## Arabidopsis thaliana At4g23590, Probable aminotransferase TAT4

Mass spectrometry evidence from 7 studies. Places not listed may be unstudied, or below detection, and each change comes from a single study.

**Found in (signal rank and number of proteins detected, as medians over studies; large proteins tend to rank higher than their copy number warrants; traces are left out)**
* root  no. 1800 of 6600 (5 studies, 260 to 1900)

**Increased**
* roots of 11-day-old Arabidopsis thaliana seedlings; 10 mM KNO3 vs 1 mM KNO3, in anac mutant: 1.5× (n=3)
* 8-day-old dark-grown seedlings of Arabidopsis thaliana; lon1-1 mutant vs wild type Col-0: 1.6× (n=3)

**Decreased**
* roots of 15-day-old Arabidopsis thaliana seedlings; ctu2 mutant vs wild type: 1.7× (n=6)